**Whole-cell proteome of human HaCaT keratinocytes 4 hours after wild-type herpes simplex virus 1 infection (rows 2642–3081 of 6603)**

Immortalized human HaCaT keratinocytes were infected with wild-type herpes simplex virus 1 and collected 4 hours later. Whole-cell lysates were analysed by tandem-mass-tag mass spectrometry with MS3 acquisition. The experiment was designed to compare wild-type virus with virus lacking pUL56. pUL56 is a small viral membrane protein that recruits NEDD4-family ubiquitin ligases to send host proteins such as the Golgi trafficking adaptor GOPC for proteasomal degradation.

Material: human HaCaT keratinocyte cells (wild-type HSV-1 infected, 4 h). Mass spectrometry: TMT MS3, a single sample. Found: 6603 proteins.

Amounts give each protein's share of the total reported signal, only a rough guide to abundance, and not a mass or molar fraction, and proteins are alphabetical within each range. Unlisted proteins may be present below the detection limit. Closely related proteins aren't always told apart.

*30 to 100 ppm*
AACS
ABCC1
ABCC5
ABHD16A
ABR
ACAP3
ACBD3
ACTR1A
ADAM9
ADI1
ALDH6A1
ANAPC16
ANK3
AP3B2
AP3M1
APC
APOL2
ARFGAP1
ARFIP2
ARHGAP32
ARHGEF18
ARID4A
ARL1
ARMC8
ASAP1
ASPSCR1
ATAD3A
ATG16L1
ATP1B1
ATP5MG
BAHD1
BAZ2A
BCAR3
BCL9L
BIN3
BOLA2
BRCA1
BRPF1
BUD31
C17orf75
C2CD5
C9orf78
CAB39
CACTIN
CARS2
CASP3
CBX4
CCDC9B
CDA
CDC16
CDC40
CDCA3
CDCA8
CDH13
CENPH
CEP131
CEP55
CHD1L
CHD7
CHMP1B
CHMP5
CKAP2L
CMSS1
CNOT10
CNOT3
CNPY2
CNTN1
COASY
COPE
COPS8
COX5B
COX7A2
CREBBP
CRTAP
CSPG4
CSTF2
CTDP1
CTSH
CWC15
CYB5R1
CYC1
DAZAP1
DCAF6
DCUN1D5
DDRGK1
DDX10
DDX55
DGKA
DHFR
DHODH
DHRS1
DHRS3
DMXL2
DNPEP
DPF2
DSN1
DYSF
EEFSEC
EIF1AX
EIF2AK4
EIF2B2
EIF4ENIF1
ELL2
ELOC
ELP2
EMC8
EMD
ENO3
EPHB2
EPS8
EPS8L1
EWSR1
EXD2
EXOC3
EXOSC2
EXOSC9
FABP5
FAM76B
FAM91A1
FANCD2
FKBP1A
FMNL2
FNBP1
FNDC3A
FRYL
GADD45GIP1
GALK1
GGA3
GGNBP2
GINS1
GINS3
GLA
GLB1
GLRX5
GMPPB
GNA11
GNA12
GNAQ
GPC1
GTF2E2
GTF3C3
GTPBP10
GUK1
H1-2
HMGCL
HOOK3
HRAS
IDH3G
IFI35
IFT27
IFT74
IFT81
IGSF3
IKBKG
ILVBL
INCENP
IPO8
IQGAP3
IREB2
ISCU
ISYNA1
ITSN1
IVNS1ABP
KGD4
KIF1C
KIF2A
KIF3A
KIN
LAMB1
LAMP1
LIMS1
LLPH
LNPEP
LPIN3
LSM14B
LSM7
LSR
LYPLA2
LZIC
MACO1
MADD
MAP2K4
MAP4K5
MAP7D3
MAPKAPK2
MASTL
MATN2
MAVS
MBD4
MECP2
MED22
MEPCE
METTL16
METTL3
MICU2
MKLN1
MMP14
MMS19
MON2
MPP7
MRM1
MRPL10
MRPL13
MRPL19
MRPL3
MRPL30
MRPL33
MRPL37
MRPL53
MRPL9
MRPS15
MRPS16
MRPS25
MRPS27
MT-CO2
MT1E
MTCH2
MTHFS
MTMR12
MTRES1
MYCBP
NAPA
NAPRT
NBN
NCBP3
NDUFA9
NDUFAF1
NDUFB10
NDUFS4
NDUFS7
NEDD4
NEDD4L
NEPRO
NFYC
NHP2
NIPSNAP2
NMI
NMT2
NPEPL1
NSMCE3
NSUN5
NTMT1
NUB1
NUF2
NUP210
OXA1L
P3H2
PACS1
PAFAH1B3
PAIP1
PALS2
PARG
PARP2
PAXBP1
PC
PCLAF
PDCL
PDE12
PDF
PEA15
PFDN1
PHACTR4
PHAX
PHF14
PHLDA2
PKN1
PLPBP
PLXNA2
PMS1
PNKP
POLA2
POLD2
POLD3
POLR1F
POLR2M
POM121
PPHLN1
PPIL3
PPIP5K2
PPM1B
PPP1R21
PPP2R5E
PRIM1
PRIM2
PRKAG1
PRKAR1B
PSMB2
PSMD10
PSMD8
PSME4
PTER
PTK7
QSOX2
QTRT1
RAB21
RAB34
RAB3D
RAB9A
RABGEF1
RAP1A
RAP2B
RAPGEF6
RASA1
RAVER1
RBM5
RBMS2
RCL1
RECQL5
RFC3
RFX7
RHEB
RHOT1
RIOK2
RIOX2
RMC1
RMDN3
RNASEH2A
RNASEH2B
RPL38
RPLP1
RPP30
RPTOR
RPUSD2
RRAS
RREB1
RSL24D1
RUFY2
RXRA
S100A13
SACM1L
SCYL2
SDCCAG8
SDF2L1
SDF4
SEC24D
SEL1L
SEPTIN11
SERF2
SERPINB7
SETDB1
SGO2
SH2D4A
SH3BGRL
SH3PXD2A
SHC1
SLC12A2
SLC16A1
SLC25A1
SLC27A2
SLC2A1
SLC38A10
SMARCD2
SMC5
SMG6
SMG8
SMU1
SNX9
SOWAHC
SPAG1
SPATS2
SPG7
SPINT1
SPRR1A
SPTBN4
SRSF6
SRSF7
STAM2
STAMBP
STARD5
STEEP1
STK26
STK4
SYNRG
SYTL1
TAF1
TAF4
TAF6
TDRD3
TERF2
TEX2
TFB2M
TGS1
THADA
THYN1
TIMM13
TIMM21
TMEM209
TMEM263
TMTC3
TNPO3
TOLLIP
TOX4
TP53
TP53BP2
TPD52
TRAPPC12
TRIM47
TRIOBP
TSC2
TSEN34
TTC9C
TTI2
TUT4
TXN2
TXNDC17
TXNL4A
UBE2S
UBE2Z
UBFD1
UBL4A
UBQLN1
UBR1
UBR2
UBXN1
UQCRB
UQCRFS1
USP19
USP4
UTP25
VIPAS39
VPS16
VPS36
VPS37B
VPS45
WASH2P
WDR45
WDR46
XPOT
XRCC4
YTHDC1
YY1
ZFYVE19
ZMAT2
ZMYM4
ZNF292
ZNF512
ZNF512B
ZNF687
ZNF830
ZZEF1